**SMY2 – Protein SMY2 in Saccharomyces cerevisiae**

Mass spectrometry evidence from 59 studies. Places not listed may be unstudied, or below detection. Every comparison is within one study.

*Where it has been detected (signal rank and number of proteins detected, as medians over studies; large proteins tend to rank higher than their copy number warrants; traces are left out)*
  cultured cells | #1600 of 3600 (50 studies, middle half 1200 to 1900)
  colonies | #1400 of 2500 (1 study)

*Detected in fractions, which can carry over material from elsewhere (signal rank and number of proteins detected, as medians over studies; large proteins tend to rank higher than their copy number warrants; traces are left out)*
  cultured cells, chromatin | #440 of 4600 (1 study)
  cultured cells, crude membranes | #710 of 3500 (1 study)
  cultured cells, vacuoles | #550 of 2100 (1 study)
  cultured cells, 78,000 g pellet | #800 of 2800 (1 study)
  cultured cells, 24,000 g pellet | #1000 of 3400 (1 study)

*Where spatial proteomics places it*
  cytosol | yeast cells

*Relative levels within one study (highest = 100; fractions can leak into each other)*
  fractions of cultured cells: crude membranes 100, carbonate-washed membranes 54, ER membranes, Rtn1 immunoisolation 53, whole 52
  fractions of cultured cells: 30 kDa filter retentate 100, 50 kDa filter retentate 52, 100 kDa filter retentate 23
  fractions of cultured cells: 78,000 g pellet 100, 24,000 g pellet 94, 12,000 g pellet 66, 1,000 g pellet 45, down to cytosol 36

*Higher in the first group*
  atg13 deletion vs wild type, both under nitrogen starvation [Saccharomyces cerevisiae W303-derived yeast cells]: 1.5-fold (n=3)
  atg13 pho81 double deletion vs wild type, both under nitrogen starvation [Saccharomyces cerevisiae W303-derived yeast cells]: 1.7-fold (n=3)
  oleate vs glucose as carbon source [whole cells of Saccharomyces cerevisiae strain BY4741]: 1.7-fold (n=4)

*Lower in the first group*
  tunicamycin (4 h) vs untreated [wild-type Saccharomyces cerevisiae cells grown in SCD medium]: 1.8-fold (n=4)
  46 °C for 30 min vs 25 °C [soluble fraction of Saccharomyces cerevisiae cultures]: 5.1-fold (n=3)
  42 °C for 60 min vs 25 °C, Hsf1-depleted Msn2/4-deleted cells [Saccharomyces cerevisiae cells]: 2.5-fold (n=3)
  Hsf1 depletion with Msn2/Msn4 deletion vs wild type, at 42 °C for 60 min [Saccharomyces cerevisiae cells]: 1.8-fold (n=3)
  5 h vs 0 h in sporulation medium [diploid SK1 budding yeast cells]: 1.8-fold (n=3)
  10 h vs 0 h in sporulation medium [diploid SK1 budding yeast cells]: 2-fold (n=3)
  desiccated and rehydrated soluble fraction vs total lysate [clarified lysate of Saccharomyces cerevisiae BY4742 cells from log-phase culture]: 1.6-fold (n=3)
  2 ug/ml tunicamycin (3 h) vs untreated [whole-cell homogenate of Saccharomyces cerevisiae (strain SSY122) cells grown in SCD medium]: 1.6-fold (n=3)

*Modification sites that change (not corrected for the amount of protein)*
  S12 phosphorylation (P32909): nitrogen starvation vs exponential growth, wild type [Saccharomyces cerevisiae wild-type cells grown in synthetic dextrose complete medium]: 2-fold lower (n=6)
  S125 phosphorylation (P32909): nitrogen starvation vs exponential growth, wild type [Saccharomyces cerevisiae wild-type cells grown in synthetic dextrose complete medium]: 2-fold lower (n=6)
  S125 phosphorylation (P32909): starvation vs exponential growth [Saccharomyces cerevisiae BY4741 cells]: 4.2-fold lower (n=2)
  S128 phosphorylation (P32909): rapamycin for 1 h vs untreated, in npr1 deletion cells [Saccharomyces cerevisiae cells grown in synthetic dextrose complete medium]: 2.3-fold higher (n=3)
  S347 phosphorylation (P32909): heat shock vs exponential growth, both untreated [Saccharomyces cerevisiae cells grown in SD medium]: quantified only in heat shock untreated (n=3)
  S347 phosphorylation (P32909): starvation vs exponential growth [Saccharomyces cerevisiae BY4741 cells]: 5.4-fold lower (n=2)
  S512 phosphorylation (P32909): nitrogen starvation vs exponential growth, wild type [Saccharomyces cerevisiae wild-type cells grown in synthetic dextrose complete medium]: 1.7-fold lower (n=6)
  S537 phosphorylation (P32909): starvation vs exponential growth [Saccharomyces cerevisiae BY4741 cells]: 9.6-fold lower (n=2)
  S545 phosphorylation (P32909): 8 days of starvation vs exponential growth, both untreated [Saccharomyces cerevisiae cells grown in SD medium]: 4.5-fold higher (n=3)
  S602 phosphorylation (P32909): rim15 deletion vs wild type, both treated with rapamycin for 1 h [Saccharomyces cerevisiae cells grown in synthetic dextrose complete medium]: 2.4-fold lower (n=3)
  S602 phosphorylation (P32909): heat shock vs exponential growth, both untreated [Saccharomyces cerevisiae cells grown in SD medium]: 4.8-fold lower (n=3)
  S602 phosphorylation (P32909): starvation vs exponential growth [Saccharomyces cerevisiae BY4741 cells]: 12-fold lower (n=2)
  S80 phosphorylation (P32909): rapamycin for 1 h vs untreated, in npr1 deletion cells [Saccharomyces cerevisiae cells grown in synthetic dextrose complete medium]: 1.6-fold higher (n=3)
  S80 phosphorylation (P32909): nitrogen starvation vs exponential growth, wild type [Saccharomyces cerevisiae wild-type cells grown in synthetic dextrose complete medium]: 1.8-fold lower (n=6)
  S84 phosphorylation (P32909): starvation vs exponential growth [Saccharomyces cerevisiae BY4741 cells]: 2.9-fold lower (n=2)
  S88 phosphorylation (P32909): rapamycin for 1 h vs untreated, in npr1 deletion cells [Saccharomyces cerevisiae cells grown in synthetic dextrose complete medium]: 2.1-fold higher (n=3)
  S96 phosphorylation (P32909): 8 days of starvation vs exponential growth, both untreated [Saccharomyces cerevisiae cells grown in SD medium]: 4-fold lower (n=3)
  T129 phosphorylation (P32909): nocodazole mitotic arrest (90 min) vs early S-phase (30 min) after release from G1 [W303 Saccharomyces cerevisiae cells synchronized in G1 with alpha factor and released]: 1.4-fold lower (n=3)
  T129 phosphorylation (P32909): 8 days of starvation vs exponential growth, both untreated [Saccharomyces cerevisiae cells grown in SD medium]: 2.5-fold lower (n=3)
  T129 phosphorylation (P32909): starvation vs exponential growth [Saccharomyces cerevisiae BY4741 cells]: 3.5-fold lower (n=2)
  T70 phosphorylation (P32909): rapamycin for 1 h vs untreated, in npr1 deletion cells [Saccharomyces cerevisiae cells grown in synthetic dextrose complete medium]: 1.6-fold higher (n=3)
  T70 phosphorylation (P32909): 8 days of starvation vs exponential growth, both untreated [Saccharomyces cerevisiae cells grown in SD medium]: quantified only in exponential untreated (n=3)
  T70 phosphorylation (P32909): starvation vs exponential growth [Saccharomyces cerevisiae BY4741 cells]: 3.1-fold lower (n=2)